## f11r.1 Junctional adhesion molecule 1, Danio rerio

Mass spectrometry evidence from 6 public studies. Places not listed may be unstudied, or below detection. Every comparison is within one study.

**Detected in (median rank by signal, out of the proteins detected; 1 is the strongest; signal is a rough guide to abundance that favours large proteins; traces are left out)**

* embryo; #400 of 1500 (1 study)
* sperm; #1900 of 4700 (1 study)
* larval trunk; #2200 of 5700 (1 study)
* liver; #2300 of 5200 (1 study)
* larva; #2800 of 6000 (1 study)
* atrium; #2800 of 5300 (1 study)

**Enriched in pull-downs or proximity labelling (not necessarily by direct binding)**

* BONCAT (DBCO-agarose click) pull-downs from whole zebrafish larvae; AHA-labeled (4 mM, 48 h) vs unlabeled control: quantified only in AHA 48 h (n=3)